Title: Insulin-like growth factor 2 mRNA-binding protein 2 (Igf2bp2), Mus musculus

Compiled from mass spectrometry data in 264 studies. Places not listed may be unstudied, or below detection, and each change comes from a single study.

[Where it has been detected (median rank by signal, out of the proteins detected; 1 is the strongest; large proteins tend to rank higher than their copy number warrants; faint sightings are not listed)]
- germinal vesicle oocytes; no. 110 of 3800 (2 studies, 99 to 110)
- full-grown oocytes; no. 100 of 3200 (2 studies, 94 to 110)
- MII oocytes; no. 120 of 3800 (4 studies, 100 to 130)
- oocytes; no. 87 of 2000 (9 studies, middle half 61 to 120)
- mini-oocytes; no. 160 of 6000 (1 study)
- late 1-cell embryo; no. 220 of 5200 (2 studies, 150 to 290)
- metaphase II oocytes; no. 130 of 1600 (1 study)
- 1-cell embryo; no. 170 of 2000 (2 studies, 160 to 190)
- muscle stem cells; no. 370 of 6900 (1 study)
- LLC cells; no. 350 of 5500 (1 study)
- somites; no. 450 of 7500 (1 study)
- anterior presomitic mesoderm; no. 500 of 7500 (1 study)
- posterior presomitic mesoderm; no. 540 of 7400 (1 study)
- embryo; no. 470 of 5400 (2 studies, 100 to 840)
- E0771 cells; no. 500 of 6000 (1 study)
- head; no. 500 of 5800 (1 study)
- retinal progenitor cells; no. 460 of 4700 (1 study)
- MH22a cells; no. 560 of 6300 (1 study)
- cardiac outflow tract; no. 690 of 6200 (1 study)
- blastocyst; no. 580 of 4300 (4 studies, 200 to 670)
- N9 microglia; no. 710 of 6300 (1 study)
- embryo head; no. 870 of 7400 (1 study)
- mIMCD-3 cells; no. 730 of 5100 (2 studies, 500 to 960)
- tail tendon; no. 500 of 2300 (1 study)
- KP-1 cells; no. 630 of 3600 (1 study)
- fibroblasts; no. 920 of 6400 (2 studies, 900 to 950)
- NIH-3T3 cells; no. 790 of 4600 (8 studies, middle half 600 to 910)
- gastruloids; no. 840 of 5000 (1 study)
- kidney medullary cells; no. 780 of 4200 (1 study)
- KPK cells; no. 730 of 3700 (1 study)
- pericytes; no. 880 of 5000 (1 study)
- neural stem cells; no. 980 of 6000 (2 studies, 490 to 1500)
- tenocytes; no. 1000 of 6200 (1 study)
- ML-1 cells; no. 1100 of 7000 (1 study)
- small cell lung cancer cells; no. 1000 of 5700 (1 study)
- embryonic fibroblasts; no. 940 of 5000 (25 studies, middle half 820 to 1300)
- neural progenitor cells; no. 920 of 4600 (2 studies, 630 to 1200)
- neocortex; no. 990 of 5100 (1 study)
- pancreatic epithelial cells; no. 1100 of 5400 (1 study)
- C2C12 cells; no. 1200 of 6100 (2 studies, 1100 to 1300)
- alveolar type 2 cells; no. 920 of 3700 (1 study)
- 3T3-L1 adipocytes; no. 830 of 3000 (1 study)
- skin fibroblasts; no. 1200 of 5400 (1 study)
- calvarial osteoblasts; no. 1100 of 4800 (1 study)
- BV-2 cells; no. 1200 of 6000 (5 studies, 960 to 2400)
- MEF cells; no. 1200 of 5100 (1 study)
- oocytes and preimplantation embryos; no. 860 of 2600 (1 study)
- blood progenitor cells; no. 1500 of 8300 (1 study)
- NSC-34 cells; no. 1400 of 6300 (1 study)
- primary myoblasts; no. 1300 of 5000 (2 studies, 270 to 2300)
- pluripotent stem cells; no. 1500 of 7000 (1 study)
- bEnd.3 cells; no. 1300 of 5300 (2 studies, 1100 to 1600)
- mammary tumor cells; no. 1000 of 2700 (1 study)
- AML12 cells; no. 1200 of 3900 (2 studies, 820 to 1600)
- LM3 cells; no. 1500 of 5800 (1 study)
- lung fibroblasts; no. 1700 of 7100 (1 study)
- lung tumor-derived cells; no. 880 of 1800 (1 study)
- fetal liver HSPCs; no. 1300 of 3800 (1 study)
- podocytes; no. 1500 of 5500 (2 studies, 660 to 2400)
- intestinal crypts; no. 1400 of 4100 (1 study)
- pulmonary artery smooth muscle cells; no. 1000 of 2200 (1 study)
- iKras PDAC cells; no. 1600 of 5100 (1 study)
- embryonic stem cells; no. 1600 of 5000 (22 studies, middle half 1100 to 1900)
- cortical cultures; no. 740 of 1100 (1 study)
- lung adenocarcinoma cells; no. 1700 of 5500 (1 study)
- jejunum; no. 1900 of 6700 (2 studies, 1800 to 2000)
- Pfa1 cells; no. 1500 of 4100 (1 study)
- sciatic nerve; no. 1900 of 6400 (5 studies, 940 to 3800)
- pancreatic cancer cells; no. 2000 of 7100 (1 study)
- ovary; no. 2100 of 7900 (1 study)
- proximal colon; no. 1800 of 5900 (1 study)
- immortalized bone marrow-derived macrophages; no. 1500 of 3500 (3 studies, 1300 to 3100)
- cecum; no. 1600 of 4200 (1 study)
- lens fiber cells; no. 1200 of 2400 (1 study)
- cochlea; no. 980 of 1500 (1 study)
- CLU177 cells; no. 1600 of 4100 (1 study)
- cortical astrocytes; no. 2100 of 6500 (1 study)
- Paneth cells (Mus musculus with Salmonella enterica); no. 1800 of 4600 (1 study)
- intestinal organoids; no. 1800 of 4600 (3 studies, 1300 to 2600)
- morula; no. 1700 of 4300 (2 studies, 1300 to 2200)
- CGR8 cells; no. 2100 of 6000 (1 study)
- RIL-175 cells; no. 1200 of 1900 (1 study)
- 8-cell embryo; no. 1700 of 3900 (2 studies, 1700 to 1800)
- stomach; no. 2400 of 7700 (3 studies, 1800 to 3200)
- Paneth cells; no. 1900 of 4600 (1 study)
- alveolar macrophages; no. 1800 of 4000 (1 study)
- embryonic cerebral cortex; no. 2300 of 6200 (2 studies)
- small intestine epithelium; no. 1900 of 4200 (2 studies, 1700 to 2100)
- glomeruli; no. 3000 of 9700 (1 study)
- large intestine; no. 2600 of 7300 (1 study)
- colon epithelial cells; no. 2400 of 5800 (4 studies, 1200 to 3200)
- ileum; no. 2400 of 6100 (1 study)
- intestinal epithelial cells; no. 2700 of 7300 (1 study)
- intestine; no. 2700 of 7600 (3 studies, 1300 to 3400)
- kidney glomerulus; no. 3000 of 8800 (1 study)
- glomerulus; no. 2300 of 5100 (4 studies, 1200 to 2700)
- colon epithelium (Mus musculus with Citrobacter rodentium); no. 2500 of 6300 (1 study)
- Hepa 1-6 cells; no. 2900 of 7800 (1 study)
- cortical neurons (Mus musculus with West Nile virus); no. 2300 of 4800 (1 study)
- colon; no. 3100 of 8200 (4 studies, 2500 to 4500)
- C2C12 myotubes; no. 2600 of 5400 (2 studies, 1800 to 3400)
- back skin; no. 2200 of 3600 (1 study)
- spermatogonia; no. 2800 of 5900 (2 studies, 2600 to 3000)
- pancreatic cancer organoids; no. 2600 of 5100 (1 study)
- RAW264.7 cells; no. 2500 of 4500 (2 studies, 1200 to 3900)
- distal colon; no. 2900 of 6000 (1 study)
- small intestine; no. 3000 of 6000 (2 studies, 2500 to 3400)
- forepaw; no. 2300 of 3500 (1 study)
- late 2-cell embryo; no. 2800 of 5200 (2 studies, 2700 to 2900)
- lung; no. 3300 of 7000 (9 studies, middle half 3200 to 4400)
- mesangial cells; no. 2300 of 3500 (1 study)
- heart; no. 2800 of 4900 (3 studies, 2200 to 2900)
- glomerular endothelial cells; no. 2600 of 4000 (1 study)
- gastric epithelial cells; no. 2700 of 4400 (1 study)
- gonadal white adipocytes; no. 3700 of 7600 (1 study)
- bone marrow-derived macrophages; no. 3200 of 5600 (8 studies, middle half 2200 to 3500)
- CD8+ T cells; no. 3700 of 7700 (3 studies, 2100 to 4000)
- induced regulatory T cells; no. 2600 of 3800 (1 study)
- skeletal muscle; no. 3800 of 7500 (2 studies, 3100 to 4400)
- cortical neurons; no. 3400 of 6200 (4 studies, 1800 to 4700)
- hepatoma cells; no. 4200 of 8600 (1 study)
- testis; no. 4400 of 9600 (2 studies, 4000 to 4800)
- kidney tubules; no. 3500 of 6100 (2 studies, 3500 to 3600)
- liver sinusoidal endothelial cells; no. 3700 of 6500 (1 study)
- liver; no. 3600 of 6000 (11 studies, middle half 2500 to 3800)
- IMG microglial cells; no. 4400 of 7700 (2 studies, 3100 to 5600)
- B16-F10 cells; no. 4300 of 7400 (1 study)
- kidney; no. 4600 of 7900 (5 studies, 1200 to 6400)
- γδT17 cells; no. 4100 of 6100 (1 study)
- subcutaneous white adipose tissue; no. 4400 of 6900 (2 studies, 3900 to 5000)
- retina; no. 5000 of 7300 (3 studies, 2500 to 5200)
- primary neurons; no. 5800 of 9200 (1 study)
- visceral adipose tissue; no. 6100 of 8700 (1 study)

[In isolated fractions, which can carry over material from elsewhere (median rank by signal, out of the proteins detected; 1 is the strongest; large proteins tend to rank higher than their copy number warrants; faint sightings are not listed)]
- neocortex, polysomes; no. 140 of 2000 (1 study)
- liver, extracellular matrix; no. 260 of 2800 (1 study)
- pancreas, soluble fraction; no. 360 of 4000 (1 study)
- iKras PDAC cells, RNA-bound proteins (OOPS interface); no. 280 of 2200 (1 study)
- pluripotent stem cells, chromatin; no. 500 of 5600 (1 study)
- neocortex, 80S ribosomes; no. 340 of 2200 (1 study)
- frontal cortex, synaptosomes; no. 510 of 3000 (1 study)
- embryonic fibroblasts, membranes; no. 720 of 3700 (1 study)
- intestinal organoids, mitochondria; no. 700 of 2700 (1 study)
- stem cells, chromatin; no. 900 of 4300 (1 study)
- embryonic stem cells, nucleus; no. 1200 of 6700 (1 study)
- C2C12 cells, cytoplasm; no. 1400 of 6900 (1 study)
- C2C12 cells, nucleus; no. 1300 of 5800 (1 study)
- small intestinal epithelial cells, cytosol; no. 1200 of 4900 (1 study)
- brain endothelial cells, extracellular vesicles; no. 1300 of 4900 (1 study)
- mesothelial cells, cytosol; no. 1200 of 4200 (1 study)
- mesothelial cells, membranes; no. 1600 of 6000 (1 study)
- bone marrow, cytoplasm; no. 1900 of 8000 (1 study)
- small intestinal epithelial cells, membranes; no. 1800 of 6400 (1 study)

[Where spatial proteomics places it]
- 60s ribosomal subunit; E14TG2a cells
- 60S ribosome; E14TG2a cells

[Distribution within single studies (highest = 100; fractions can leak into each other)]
- germinal vesicle oocytes 100, metaphase II oocytes 78, 1-cell embryo 61, blastocyst 12
- MII oocytes 100, late 1-cell embryo 64, late 2-cell embryo 2
- MII oocytes 100, late 1-cell embryo 44, blastocyst 24, morula 10, down to late 2-cell embryo 3
- BV-2 cells 100, cultured microglia 5
- large intestine 100, small intestine 88, stomach 70, lung 40, down to spleen 23
- fractions of neural stem cells: cytosol 100, whole 52, nucleus 29
- fractions of 4T1 cells: large extracellular vesicles 100, small extracellular vesicles 76, blebbisomes 55, 2800 g pellet 21, down to motile vesicles 12

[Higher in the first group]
- Lactobacillus reuteri lysate vs untreated, day 8 of differentiation, in 3T3-L1 adipocytes differentiated in culture: 1.6x (n=4)
- Compound 27 Elovl1 inhibitor (5 days) vs vehicle, in cytoplasmic fraction of bone marrow cells from INR leukemic mice co-cultured with bone marrow endothelial cells: 1.8x (n=3)
- Compound 27 Elovl1 inhibitor (7 days) vs vehicle, in membrane fraction of bone marrow cells from INR leukemic mice co-cultured with bone marrow endothelial cells: 3x (n=3)
- Zbed6 knockout vs wild type, in C2C12 mouse myoblast cells: 2x
- FOXK1 overexpression vs empty vector, both activated with CD3/CD28 for 48 h, in primary CD4+ T cells from mice transduced with a Foxk1 vector vs primary CD4+ T cells from mice transduced with an empty vector: 1.9x (n=4)
- CD3/CD28 activation for 48 h vs non-stimulated, empty vector, in primary CD4+ T cells from mice transduced with an empty vector: 1.7x (n=4)
- CD3/CD28 stimulation for 48 h vs not stimulated, Foxk1 knockout, in CD8+ T cells from wild-type mice: 2x (n=4)
- neonatal vs normal-hearing adult, in cochleae of male BALB/c mice vs cochleae of adult male BALB/c mice: quantified only in Neonate (n=3)
- cycloheximide (9 h) vs untreated (9 h), in cultured early preimplantation embryos of mice: 2.1x (n=2)
- cycloheximide (12 h) vs untreated (12 h), in cultured early preimplantation embryos of mice: 4.7x (n=2)
- MG132 (9 h) vs untreated (9 h), in cultured early preimplantation embryos of mice: 2.1x (n=2)
- Clpp knockout vs control, both with non-targeting siRNA, in immortalized mouse embryonic fibroblasts: 1.5x (n=3)
- hypoxia (2% O2, 7 days) vs normoxia (20% O2), in mouse E14 embryonic stem cells cultured without feeders: 2.6x (n=2)
- medium from Atg7 knockout adipocytes vs medium from wild type adipocytes, both on high-fat diet, in medium conditioned for 24 h by gonadal white adipose tissue adipocytes from high-fat-diet-fed mice: 2x (n=4)
- Igf2bp2 overexpression vs empty vector, in hematopoietic stem cells from mice: 43x (n=5)
- LPS (24 h) vs untreated, in wild type cells, in immortalized adult-derived mouse microglial (IMG) cells: 2.4x (n=3)
- LPS (24 h) vs untreated, in Kdm5b knockout cells, in immortalized adult-derived mouse microglial (IMG) cells: 2.7x (n=3)
- Pam3CSK4 (100 ng/mL, 6 h) vs untreated, in immortalized bone-marrow-derived macrophages from mice: 3.5x (n=3)
- Pam3CSK4 priming then transfected Kdo2-lipid A vs untreated, in immortalized bone-marrow-derived macrophages from mice: 2.9x (n=3)
- Pam3CSK4 priming then transfected lipid IVa vs untreated, in immortalized bone-marrow-derived macrophages from mice: 2.8x (n=3)
- differentiated enterocyte-like state (Wnt inhibition with IWP-2) vs crypt-like state (Wnt stimulation with CHIR99021), in mini-gut organoids grown from mouse Lgr5+ intestinal stem cells in Matrigel: 1.5x (n=3)
- differentiated (Wnt inhibition, IWP-2) vs crypt-like (Wnt stimulation, CHIR99021), in mini-gut organoids grown in Matrigel from mouse Lgr5+ intestinal stem cells: 1.5x (n=3)
- CCl4 vs olive oil control, in liver of male C57BL/6 mice: 1.3x (n=3)
- hepatocyte Tsc1 knockout with RagA GTP vs wild type, in livers of adult female mice after 24 h fasting: 1.4x (n=4)
- with gut microbiota vs germ-free, both fed echium oil diet, in liver of mice: 1.8x (n=5)
- high-fat diet vs normal chow diet, in liver of mice: 3.8x (n=8)
- Neisseria OMVs (50 µg/mL, 24 h) vs PBS, in mouse macrophages in culture: 3x (n=3)
- morula vs 8-cell embryo, in mouse oocytes and preimplantation embryos: 1.7x (n=3)
- valinomycin vs vehicle, in mouse NIH-3T3 fibroblasts: 1.6x (n=3)
- Erk1 R84H vs wild-type Erk1, day 1, in NIH3T3 mouse fibroblast stable clones expressing human Erk1: 1.7x (n=3)
- Erk1 R84H vs wild-type Erk1, day 3, in NIH3T3 mouse fibroblast stable clones expressing human Erk1: 1.6x (n=3)
- postnatal day 5 vs day 2, in oocytes isolated from mouse ovaries: 2.6x (n=6)
- postnatal day 10 vs day 5, in oocytes isolated from mouse ovaries: 1.6x (n=6)
- LPS vs untreated, in ROSA control knockout cells, in RAW264.7-Dox-Cas9 mouse macrophage cells with Cas9 induced by doxycycline: 1.6x (n=3)
- imiquimod with vehicle gel vs vehicle gel only, in back skin of adult mice: 1.9x (n=6)
- Stat3 S727 mutant vs wild type, in in vitro differentiated Th17 T cells from mouse: 2.7x (n=4)

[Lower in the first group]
- blastocyst vs full-grown oocyte, in blastocysts from C57BL/6J female x PWK/PhJ male mice, cultured in vitro from 8-cell embryos vs full-grown oocytes of C57BL/6J female mice: 6.5x (n=2)
- 4 weeks vs 1 week of age, in brain of C57BL/6J mice: quantified only in 1 week (n=9)
- high-fat diet vs normal chow diet, in interscapular brown adipose tissue of mice: 1.6x (n=4)
- germ-free vs conventional microbiota, in cecum of adult female C57BL/6J mice: 2.3x (n=7)
- wild-type C. rodentium-attached cells (6 dpi) vs uninfected, in EpCAM+ colonic epithelial cells sorted from distal colon of C57BL/6 mice: 3.7x (n=3)
- CRM12 C. rodentium-attached cells (6 dpi) vs uninfected, in EpCAM+ colonic epithelial cells sorted from distal colon of C57BL/6 mice: 3.1x (n=3)
- C. rodentium-attached vs non-attached cells, CRM12 infection at 6 dpi, in EpCAM+ colonic epithelial cells sorted from distal colon of C57BL/6 mice: 1.5x (n=3)
- oxaliplatin (50 uM, 48 h) vs vehicle, in cultured dorsal root ganglion explants of adult wild-type mice: 1.8x (n=4)
- oxaliplatin (25 uM, 48 h) vs vehicle, in cultured dorsal root ganglion explants of adult wild-type mice: 1.5x (n=4)
- untreated culture for 12 h vs 0 h, in cultured early preimplantation embryos of mice: 5.5x (n=2)
- 48 h of epiblast-like cell induction vs untreated, in mouse embryonic stem cells (E14TG2a) differentiated towards epiblast-like cells: 1.5x (n=4)
- 72 h of epiblast-like cell induction vs untreated, in mouse embryonic stem cells (E14TG2a) differentiated towards epiblast-like cells: 2.2x (n=4)
- serum/LIF steady state vs 2iL ground state, in mouse E14Tg2a embryonic stem cells: 1.8x (n=3)
- epiblast-like stem cells (72 h) vs 2iL ground state, in mouse E14Tg2a embryonic stem cells: 1.7x (n=3)
- 2iL to serum/LIF for 3 days vs 2iL, in mouse E14Tg2a embryonic stem cells: 1.7x (n=3)
- wild-type LSD1 rescue vs Lsd1 knockout, in mouse CCE embryonic stem cells: 1.6x (n=4)
- epiblast-like cells (48 h differentiation) vs naive embryonic stem cells, both wild type, in epiblast-like cells differentiated for 48 h from mouse J1 embryonic stem cells vs naive mouse J1 embryonic stem cells cultured in 2i/LIF: 3x (n=3)
- 72 h vs 0 h, in mouse embryonic stem cell-derived gastruloids: 2x (n=3)
- Kdm5b knockout pool vs wild type, in immortalized adult-derived mouse microglial (IMG) cells: 2.2x (n=3)
- Kdm5b knockout pool vs wild type, both with 50 mM ethanol for 24 h, in immortalized adult-derived mouse microglial (IMG) cells: 2.2x (n=3)
- Kdm5b knockout pool vs wild type, both with interleukin-4 for 24 h, in immortalized adult-derived mouse microglial (IMG) cells: 2x (n=3)
- Kdm5b knockout pool vs wild type, both with LPS for 24 h, in immortalized adult-derived mouse microglial (IMG) cells: 1.7x (n=3)
- Stard7 intestinal epithelial knockout vs Stard7 floxed control, in Apc+/Min mice, in intestinal crypts from 100-day-old Apc+/Min mice: 1.7x (n=5)
- 4-OHT-induced Cdk8 deletion (Cdk8/19 knockout) vs ethanol vehicle, in small intestinal organoids from VillinCreER T2 Cdk8 flox/flox Cdk19 knockout mice: 1.5x (n=3)
- 4 weeks vs 1 week of age, in kidney of C57BL/6J mice: 4.7x (n=10)
- late 1-cell embryo vs MII oocyte, in mouse oocytes and preimplantation embryos: 2.2x (n=3)
- late 2-cell embryos vs late 1-cell embryos, in late 2-cell embryos of B6D2F1 mice vs late 1-cell embryos of B6D2F1 mice: 30x (n=2)
- late 2-cell embryo vs late 1-cell embryo, in mouse oocytes and preimplantation embryos: 16x (n=3)
- NPLC0393 vs no NPLC0393, both with CCl4, in liver of male C57BL/6 mice: 1.3x (n=3)
- bleomycin-induced fibrosis at day 28 vs healthy day 0, in lung tissue of mice: 1.6x (n=4)
- osmotic stress (sucrose 450 mosm/L, 24 h) vs control medium, both mock transfected, in mouse embryonic fibroblast (MEF) cells: 1.9x (n=5)
- osmotic stress (sucrose 450 mosm/L, 24 h) vs control medium, both Bpgm knockdown, in mouse embryonic fibroblast (MEF) cells: 1.8x (n=5)
- 4F mini-oocytes (day 21) vs in vivo fully grown oocytes, in oocyte-like cells (mini-oocytes) induced in culture from mouse embryonic stem cells vs fully grown oocytes collected from ovaries of mice: 1.9x (n=3)
- 8F mini-oocytes (day 21) vs in vivo fully grown oocytes, in oocyte-like cells (mini-oocytes) induced in culture from mouse embryonic stem cells vs fully grown oocytes collected from ovaries of mice: 1.8x (n=3)
- E15.5 vs E14, in neocortex lysate of CD-1 mice: 2x (n=3)
- P0 vs E17, in neocortex lysate of CD-1 mice: 2.6x (n=3)
- E17 vs E15.5, in polysome fraction from neocortex of CD-1 mice: 1.6x (n=3)
- Mettl9 knockout vs wild type, in neural stem cells differentiated in culture from mouse E14 embryonic stem cells: 1.8x (n=3)
- 14-week-old vs 4-week-old females, in paw skin (dermis and epidermis) of C57BL/6J mice: 2.1x (n=4)
- 14-week-old vs 4-week-old females, in sciatic nerve of C57BL/6J mice: 3.1x (n=3)
- 4 weeks vs 1 week of age, in spleen of C57BL/6J mice: 1.9x (n=10)

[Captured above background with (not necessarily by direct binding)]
- anti-GR pull-down vs IgG pull-down, in wild-type cells, in anti-GR ChIP pull-downs from mouse embryonic fibroblasts: 31x (n=3)
- BirA*-Roquin-1 pull-down vs BirA* alone, in streptavidin pull-downs of BirA*-fusion proximity labeling in mouse embryonic fibroblasts (MEFs): 65x (n=4)
- FLAG-Eif4a2 isoform 1 pull-down vs empty FLAG vector, in anti-FLAG pull-downs from Eif4a2-knockout mouse embryonic stem cells: 220x (n=3)
- FLAG-Eif4a2 PTC pull-down vs empty FLAG vector, in anti-FLAG pull-downs from Eif4a2-knockout mouse embryonic stem cells: 4.6x (n=3)
- UV-crosslinked vs non-crosslinked oligo-dT pull-down, normoxia, in oligo-dT pull-downs of mRNA-bound proteins from mouse mIMCD-3 cells: 3.4x (n=4)
- UV-crosslinked vs non-crosslinked oligo-dT pull-down, hypoxia, in oligo-dT pull-downs of mRNA-bound proteins from mouse mIMCD-3 cells: 5.4x (n=3)
- B2 SINE 5' fragment RNA pull-down vs biotin-only pull-down, in sciatic nerve axoplasm of mice, pulled down with biotinylated RNA: 7.7x (n=3)
- B2 SINE 3' fragment RNA pull-down vs biotin-only pull-down, in sciatic nerve axoplasm of mice, pulled down with biotinylated RNA: 6.7x (n=3)

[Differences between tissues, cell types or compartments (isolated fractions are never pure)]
- MoVes vs small EVs, in extracellular vesicles from mouse 4T1 breast cancer cells: 5.8x lower (n=3)
- MoVes vs large EVs, in extracellular vesicles from mouse 4T1 breast cancer cells: 9.8x lower (n=3)
- cTECs vs mTECs, in Mus musculus: 1.5x higher (n=3)
- distal vs proximal colon epithelium, in Mus musculus: 8x lower (n=4)
- GFP-positive vs reporter-negative cells, in FACS-sorted cells from mouse embryonic stem cell-derived gastruloids: 1.6x lower (n=3)
- nucleus vs whole cell input, in mouse neural stem cells: 1.7x lower (n=4)
- nucleus vs cytosol, in mouse neural stem cells: 3.3x lower (n=4)

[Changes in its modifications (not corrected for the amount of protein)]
- S161 phosphorylation (Q5SF07): p38a deletion (4-hydroxytamoxifen) vs ethanol vehicle, in mouse mammary tumour cells with a conditional p38a (Mapk14) allele, SILAC-labelled cultures, phosphopeptide-enriched: 1.8x higher (n=7)
- S162 phosphorylation (Q5SF07): 72 h of epiblast-like cell induction vs untreated, in mouse embryonic stem cells (E14TG2a) differentiated towards epiblast-like cells: 3.5x lower (n=4)
- S164 phosphorylation (Q5SF07): 72 h of epiblast-like cell induction vs untreated, in mouse embryonic stem cells (E14TG2a) differentiated towards epiblast-like cells: 1.9x lower (n=4)